# RAB41 (Ras-related protein Rab-41), Homo sapiens

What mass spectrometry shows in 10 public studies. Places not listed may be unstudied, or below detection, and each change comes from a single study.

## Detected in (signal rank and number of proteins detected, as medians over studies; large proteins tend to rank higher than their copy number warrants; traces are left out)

* SiHa cells | no. 460 of 1400 (1 study)
* urinary bladder | no. 640 of 1600 (1 study)
* aortic smooth muscle cells | no. 1200 of 5300 (1 study)
* semen | no. 1200 of 1800 (1 study)
* ACH-3P cells | no. 1600 of 2600 (1 study)
* vertebra | no. 2500 of 5700 (1 study)
* skull | no. 2500 of 5100 (1 study)
* skull bone marrow | no. 2900 of 4300 (1 study)
* iPSC-derived dopaminergic neurons | no. 5600 of 8800 (1 study)

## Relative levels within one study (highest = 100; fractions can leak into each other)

* SNU-387 cells 100, HepG2 cells 66, PLC/PRF/5 cells 64, HuH-6 cells 51, down to PH5CH hepatocytes 23
* SNU-387 cells 100, HepG2 cells 67, PLC/PRF/5 cells 64, Huh-6 cells 51, down to PH5CH-LTm cells 9

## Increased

* frontal cortex tissue homogenates from human donors | Alzheimer's disease (Braak 4-6) vs non-demented controls (Braak 0-3) | 1.6× (n=30)

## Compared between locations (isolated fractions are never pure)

* Homo sapiens | HepG2 cells vs PH5CH hepatocytes | 2.6× higher (n=3)